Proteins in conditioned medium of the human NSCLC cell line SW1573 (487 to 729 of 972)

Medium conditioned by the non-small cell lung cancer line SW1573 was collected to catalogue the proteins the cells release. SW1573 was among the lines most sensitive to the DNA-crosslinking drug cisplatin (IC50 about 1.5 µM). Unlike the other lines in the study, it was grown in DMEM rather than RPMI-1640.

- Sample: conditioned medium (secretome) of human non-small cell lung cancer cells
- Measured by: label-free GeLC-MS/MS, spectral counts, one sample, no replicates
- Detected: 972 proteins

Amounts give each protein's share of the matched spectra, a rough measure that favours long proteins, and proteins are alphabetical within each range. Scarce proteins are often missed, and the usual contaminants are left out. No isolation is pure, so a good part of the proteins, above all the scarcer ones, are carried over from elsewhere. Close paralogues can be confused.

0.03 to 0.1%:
gene name,name,usual location
AARS1,"Alanine--tRNA ligase, cytoplasmic",cytoplasm and nucleus
ABHD14B,Putative protein-lysine deacylase ABHD14B,cytoplasm and nucleus
ACOT7,Cytosolic acyl coenzyme A thioester hydrolase,cytoplasm and cytosol
ACP1,Low molecular weight phosphotyrosine protein phosphatase,cytoplasm
ADGRL1,Adhesion G protein-coupled receptor L1,cell membrane and cell projection
ADI1,Acireductone dioxygenase,cytoplasm and nucleus
AGA,N(4)-(beta-N-acetylglucosaminyl)-L-asparaginase,lysosome
AHSA1,Activator of 90 kDa heat shock protein ATPase homolog 1,cytoplasm and cytosol
AK1,Adenylate kinase isoenzyme 1,cytoplasm
AK3,"GTP:AMP phosphotransferase AK3, mitochondrial",mitochondrion
AKAP12,A-kinase anchor protein 12,cytoplasm and cell cortex
AKR1B1,Aldo-keto reductase family 1 member B1,cytoplasm
APEH,Acylamino-acid-releasing enzyme,cytoplasm
APLP1,Amyloid beta precursor like protein 1,cell membrane and cytoplasm
ARCN1,Coatomer subunit delta,cytoplasm and Golgi
ARF1,ADP-ribosylation factor 1,Golgi and synapse
ARPC1A,Actin-related protein 2/3 complex subunit 1A,cytoplasm and cytoskeleton
ARPC1B,Actin-related protein 2/3 complex subunit 1B,cytoplasm and cytoskeleton
ARPC4,Actin-related protein 2/3 complex subunit 4,cytoplasm and cytoskeleton
ATP5F1B,"ATP synthase F(1) complex subunit beta, mitochondrial",mitochondrion
ATP6AP1,V-type proton ATPase subunit S1,endoplasmic reticulum and cytoplasmic vesicle
ATP6V1C1,V-type proton ATPase subunit C 1,cytoplasmic vesicle and secretory vesicle
B4GALT1,"Beta-1,4-galactosyltransferase 1",Golgi and cell membrane
BOLA2,BolA-like protein 2,cytoplasm and nucleus
C1GALT1C1,C1GALT1-specific chaperone 1,membrane
CAPZA1,F-actin-capping protein subunit alpha-1,cytoplasm and cytoskeleton
CBX5,Chromobox protein homolog 5,nucleus and chromosome
CDC37,Hsp90 co-chaperone Cdc37,cytoplasm
CDK1,Cyclin-dependent kinase 1,nucleus and cytoplasm
CHGB,Secretogranin-1,secreted
CHID1,Chitinase domain-containing protein 1,secreted and lysosome
CHMP4B,Charged multivesicular body protein 4b,cytoplasm and cytosol
CHST14,Carbohydrate sulfotransferase 14,Golgi
CLTA,Clathrin light chain A,cytoplasmic vesicle membrane and membrane
CLTB,Clathrin light chain B,cytoplasmic vesicle membrane and membrane
CMPK1,UMP-CMP kinase,nucleus and cytoplasm
CNN2,Calponin-2,
CNN3,Calponin-3,
CNPY2,Protein canopy homolog 2,endoplasmic reticulum
COPA,Coatomer subunit alpha,cytoplasm and Golgi
CPPED1,Serine/threonine-protein phosphatase CPPED1,cytoplasm
CYRIB,CYFIP-related Rac1 interactor B,membrane and mitochondrion
DBI,Acyl-CoA-binding protein,endoplasmic reticulum and Golgi
DBN1,Drebrin,cytoplasm and cell projection
DCTPP1,dCTP pyrophosphatase 1,mitochondrion and nucleus
DDB2,DNA damage-binding protein 2,nucleus and chromosome
DHX9,ATP-dependent RNA helicase A,nucleus and nucleoplasm
DNAJC8,DnaJ homolog subfamily C member 8,nucleus
DNAJC9,DnaJ homolog subfamily C member 9,nucleus and cytoplasm
DPP7,Dipeptidyl peptidase 2,lysosome and cytoplasmic vesicle
DTD1,D-aminoacyl-tRNA deacylase 1,nucleus and cytoplasm
DTYMK,Thymidylate kinase,
DYNLL1,"Dynein light chain 1, cytoplasmic",cytoplasm and cytoskeleton
EDN1,Endothelin-1,secreted
EEA1,Early endosome antigen 1,cytoplasm and early endosome membrane
EEF1B2,Elongation factor 1-beta,
EEF1D,Elongation factor 1-delta,nucleus
EFHD2,EF-hand domain-containing protein D2,membrane raft
EIF3I,Eukaryotic translation initiation factor 3 subunit I,cytoplasm
EIF3L,Eukaryotic translation initiation factor 3 subunit L,cytoplasm
EIF6,Eukaryotic translation initiation factor 6,cytoplasm and nucleus
EPDR1,Mammalian ependymin-related protein 1,lysosome and secreted
EPRS1,Bifunctional glutamate/proline--tRNA ligase,cytoplasm and cytosol
ETF1,Eukaryotic peptide chain release factor subunit 1,cytoplasm
FKBP1A,Peptidyl-prolyl cis-trans isomerase FKBP1A,cytoplasm and cytosol
FKBP2,Peptidyl-prolyl cis-trans isomerase FKBP2,endoplasmic reticulum
FUBP1,Far upstream element-binding protein 1,nucleus
FUS,RNA-binding protein FUS,nucleus
GAS6,Growth arrest-specific protein 6,secreted
GGCT,Gamma-glutamylcyclotransferase,
GNPDA1,Glucosamine-6-phosphate deaminase 1,cytoplasm
GRPEL1,"GrpE protein homolog 1, mitochondrial",mitochondrion
GUSB,Beta-glucuronidase,lysosome
H4C1,Histone H4,nucleus and chromosome
HAT1,Histone acetyltransferase type B catalytic subunit,nucleus and mitochondrion
HAVCR1,Hepatitis A virus cellular receptor 1,cell membrane
HEBP1,Heme-binding protein 1,cytoplasm
HNRNPDL,Heterogeneous nuclear ribonucleoprotein D-like,nucleus and cytoplasm
IARS1,"Isoleucine--tRNA ligase, cytoplasmic",cytoplasm and cytosol
ICAM5,Intercellular adhesion molecule 5,membrane
IL18,Interleukin-18,cytoplasm and cytosol
ISG15,Ubiquitin-like protein ISG15,cytoplasm and secreted
JPT1,Jupiter microtubule associated homolog 1,nucleus and cytoplasm
LACTB2,Endoribonuclease LACTB2,mitochondrion
LAMP1,Lysosome-associated membrane glycoprotein 1,lysosome and endosome membrane
LFNG,"Beta-1,3-N-acetylglucosaminyltransferase lunatic fringe",Golgi
LIF,Leukemia inhibitory factor,secreted
LMAN2,Vesicular integral-membrane protein VIP36,endoplasmic reticulum and Golgi
MARCKS,Myristoylated alanine-rich C-kinase substrate,cell membrane and cytoplasm
MCM4,DNA replication licensing factor MCM4,nucleus and chromosome
MDK,Midkine,secreted
MESD,LRP chaperone MESD,endoplasmic reticulum
MIF,Macrophage migration inhibitory factor,secreted and cytoplasm
MIX23,Protein MIX23,
MRTO4,mRNA turnover protein 4 homolog,nucleus and nucleolus
MTREX,Exosome RNA helicase MTR4,nucleus and nucleoplasm
MYL12A,Myosin regulatory light chain 12A,
NAXE,NAD(P)H-hydrate epimerase,mitochondrion and secreted
NENF,Neudesin,secreted and extracellular space
NIBAN2,Protein Niban 2,cytoplasm and cytosol
NNMT,Nicotinamide N-methyltransferase,cytoplasm
NOG,Noggin,secreted
NQO2,Ribosyldihydronicotinamide dehydrogenase [quinone],cytoplasm
NUTF2,Nuclear transport factor 2,cytoplasm and cytosol
P4HA1,Prolyl 4-hydroxylase subunit alpha-1,endoplasmic reticulum
PAICS,Bifunctional phosphoribosylaminoimidazole carboxylase/phosphoribosylaminoimidazole succinocarboxamide synthetase,
PCBD1,Pterin-4-alpha-carbinolamine dehydratase,cytoplasm and nucleus
PCBP2,Poly(rC)-binding protein 2,nucleus and cytoplasm
PCMT1,Protein-L-isoaspartate(D-aspartate) O-methyltransferase,cytoplasm and cytosol
PDAP1,28 kDa heat- and acid-stable phosphoprotein,
PEPD,Xaa-Pro dipeptidase,
PFDN2,Prefoldin subunit 2,nucleus and cytoplasm
PFKP,"ATP-dependent 6-phosphofructokinase, platelet type",cytoplasm
PGP,Glycerol-3-phosphate phosphatase,
PITPNB,Phosphatidylinositol transfer protein beta isoform,Golgi and endoplasmic reticulum
POLR2H,"DNA-directed RNA polymerases I, II, and III subunit RPABC3",nucleus and nucleolus
PPIC,Peptidyl-prolyl cis-trans isomerase C,cytoplasm
PPIL1,Peptidyl-prolyl cis-trans isomerase-like 1,nucleus
PRDX2,Peroxiredoxin-2,cytoplasm
PRDX3,"Thioredoxin-dependent peroxide reductase, mitochondrial",mitochondrion and cytoplasm
PREP,Prolyl endopeptidase,cytoplasm
PROS1,Vitamin K-dependent protein S,secreted
PSG9,Pregnancy-specific beta-1-glycoprotein 9,secreted
PSMB6,Proteasome subunit beta type-6,cytoplasm and nucleus
PSMC1,26S proteasome regulatory subunit 4,cytoplasm and nucleus
PSMC6,26S proteasome regulatory subunit 10B,cytoplasm and nucleus
PSMD1,26S proteasome non-ATPase regulatory subunit 1,
PSMD12,26S proteasome non-ATPase regulatory subunit 12,
PSMD8,26S proteasome non-ATPase regulatory subunit 8,
PSME1,Proteasome activator complex subunit 1,
PSPH,Phosphoserine phosphatase,cytoplasm and cytosol
PTPRG,Receptor-type tyrosine-protein phosphatase gamma,membrane
PVR,Poliovirus receptor,cell membrane and secreted
PYGB,"Glycogen phosphorylase, brain form",
QPRT,Nicotinate-nucleotide pyrophosphorylase [carboxylating],
RAB11B,Ras-related protein Rab-11B,recycling endosome membrane and cytoplasmic vesicle
RBBP4,Histone-binding protein RBBP4,nucleus and chromosome
RBM3,RNA-binding protein 3,nucleus and cytoplasm
RDX,Radixin,cell membrane and cytoplasm
RO60,RNA-binding protein RO60,cytoplasm
RPIA,Ribose-5-phosphate isomerase,
RPLP2,Large ribosomal subunit protein P2,
RPS15A,Small ribosomal subunit protein uS8,cytoplasm and nucleus
RPS16,Small ribosomal subunit protein uS9,cytoplasm and nucleus
RPS28,Small ribosomal subunit protein eS28,cytoplasm and cytosol
RSU1,Ras suppressor protein 1,
RTRAF,"RNA transcription, translation and transport factor protein",nucleus and cytoplasm
SARNP,SAP domain-containing ribonucleoprotein,nucleus
SDC2,Syndecan-2,membrane
SEMA4B,Semaphorin-4B,membrane
SEPTIN11,Septin-11,cytoplasm and cytoskeleton
SEPTIN2,Septin-2,cytoplasm and cytoskeleton
SEPTIN7,Septin-7,cytoplasm and chromosome
SERPINB6,Serpin B6,cytoplasm
SF3A1,Splicing factor 3A subunit 1,nucleus
SF3A3,Splicing factor 3A subunit 3,nucleus
SF3B1,Splicing factor 3B subunit 1,nucleus
SF3B2,Splicing factor 3B subunit 2,nucleus
SF3B5,Splicing factor 3B subunit 5,nucleus
SKP1,S-phase kinase-associated protein 1,
SMC1A,Structural maintenance of chromosomes protein 1A,nucleus and chromosome
SMS,Spermine synthase,
SNRNP200,U5 small nuclear ribonucleoprotein 200 kDa helicase,nucleus
SNRPA,U1 small nuclear ribonucleoprotein A,nucleus
SNRPE,Small nuclear ribonucleoprotein E,cytoplasm and cytosol
SOD1,Superoxide dismutase [Cu-Zn],cytoplasm and nucleus
SORD,Sorbitol dehydrogenase,mitochondrion and cell projection
SORT1,Sortilin,Golgi and endosome membrane
SPINT2,Kunitz-type protease inhibitor 2,cell membrane and cytoplasm
SRM,Spermidine synthase,
SRSF1,Serine/arginine-rich splicing factor 1,cytoplasm and nucleus
SRSF9,Serine/arginine-rich splicing factor 9,nucleus
SSBP1,"Single-stranded DNA-binding protein, mitochondrial",mitochondrion
STRAP,Serine-threonine kinase receptor-associated protein,cytoplasm and nucleus
SUMO2,Small ubiquitin-related modifier 2,nucleus and pml body
TAF15,TATA-binding protein-associated factor 2N,nucleus and cytoplasm
TIPRL,TIP41-like protein,cytoplasm
TNFRSF1A,Tumor necrosis factor receptor superfamily member 1A,cell membrane and Golgi
TOR1B,Torsin-1B,endoplasmic reticulum and nucleus
TP53I3,Quinone oxidoreductase PIG3,
TPM1,Tropomyosin alpha-1 chain,cytoplasm and cytoskeleton
TPR,Nucleoprotein TPR,nucleus and nuclear pore complex
TUBB,Tubulin beta chain,cytoplasm and cytoskeleton
TUBB2A,Tubulin beta-2A chain,cytoplasm and cytoskeleton
TWF2,Twinfilin-2,cytoplasm and cytoskeleton
TXNL1,Thioredoxin-like protein 1,cytoplasm and nucleus
TYMS,Thymidylate synthase,nucleus and cytoplasm
UBE2L3,Ubiquitin-conjugating enzyme E2 L3,nucleus and cytoplasm
UBE2N,Ubiquitin-conjugating enzyme E2 N,nucleus and cytoplasm
UGP2,UTP--glucose-1-phosphate uridylyltransferase,cytoplasm
USP14,Ubiquitin carboxyl-terminal hydrolase 14,cytoplasm and cell membrane
VLDLR,Very low-density lipoprotein receptor,cell membrane and membrane
VPS35,Vacuolar protein sorting-associated protein 35,cytoplasm and membrane
WDR12,Ribosome biogenesis protein WDR12,nucleus and nucleolus
YBX1,Y-box-binding protein 1,cytoplasm and nucleus

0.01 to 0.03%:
gene name,description,usual location
ACTR2,Actin-related protein 2,cytoplasm and cytoskeleton
ACYP1,Acylphosphatase-1,
ANG,Angiogenin,secreted and nucleus
APIP,Methylthioribulose-1-phosphate dehydratase,cytoplasm
B4GALT4,"Beta-1,4-galactosyltransferase 4",Golgi and secreted
BAX,Apoptosis regulator BAX,mitochondrion and cytoplasm
CCDC124,Coiled-coil domain-containing protein 124,cytoplasm and cytoskeleton
CES3,Carboxylesterase 3,endoplasmic reticulum
CFL2,Cofilin-2,nucleus and cytoplasm
CHMP1A,Charged multivesicular body protein 1a,cytoplasm and endosome membrane
COA4,"Cytochrome c oxidase assembly factor 4 homolog, mitochondrial",mitochondrion
COPE,Coatomer subunit epsilon,cytoplasm and Golgi
CORO1B,Coronin-1B,cytoplasm and cytoskeleton
CSTB,Cystatin-B,cytoplasm and nucleus
DCBLD1,"Discoidin, CUB and LCCL domain-containing protein 1",membrane
DDT,D-dopachrome decarboxylase,cytoplasm
DPP3,Dipeptidyl peptidase 3,cytoplasm and cytosol
DYNC1I2,Cytoplasmic dynein 1 intermediate chain 2,cytoplasm and cytoskeleton
ECM1,Extracellular matrix protein 1,secreted and extracellular space
EXOSC2,Exosome complex component RRP4,cytoplasm and nucleus
EXOSC8,Exosome complex component RRP43,cytoplasm and nucleus
GALNT10,Polypeptide N-acetylgalactosaminyltransferase 10,Golgi
GARS1,Glycine--tRNA ligase,cytoplasm and cell projection
GFUS,GDP-L-fucose synthase,
GLUD1,"Glutamate dehydrogenase 1, mitochondrial",mitochondrion and endoplasmic reticulum
GMPS,GMP synthase [glutamine-hydrolyzing],cytoplasm and cytosol
GSR,"Glutathione reductase, mitochondrial",mitochondrion and cytoplasm
HMGA1,High mobility group protein HMG-I/HMG-Y,nucleus and chromosome
IDI1,Isopentenyl-diphosphate Delta-isomerase 1,peroxisome
LIMA1,LIM domain and actin-binding protein 1,cytoplasm and cell junction
MANEAL,"Glycoprotein endo-alpha-1,2-mannosidase-like protein",Golgi
MBTPS1,Membrane-bound transcription factor site-1 protease,endoplasmic reticulum and Golgi
METRNL,Meteorin-like protein,secreted
NARS1,"Asparagine--tRNA ligase, cytoplasmic",cytoplasm
PCSK1N,ProSAAS,secreted and Golgi
PPP4C,Serine/threonine-protein phosphatase 4 catalytic subunit,cytoplasm and nucleus
PRDX5,"Peroxiredoxin-5, mitochondrial",mitochondrion and cytoplasm
PSMC4,26S proteasome regulatory subunit 6B,cytoplasm and nucleus
PSMD7,26S proteasome non-ATPase regulatory subunit 7,
RCN2,Reticulocalbin-2,endoplasmic reticulum
RPL30,Large ribosomal subunit protein eL30,cytoplasm
SEMA4C,Semaphorin-4C,postsynaptic density membrane and cytoplasmic vesicle
SNRPA1,U2 small nuclear ribonucleoprotein A',nucleus
SNX12,Sorting nexin-12,membrane
SRP14,Signal recognition particle 14 kDa protein,cytoplasm
TNPO1,Transportin-1,cytoplasm and nucleus
ULBP2,UL16-binding protein 2,cell membrane and endoplasmic reticulum
VBP1,Prefoldin subunit 3,cytoplasm and nucleus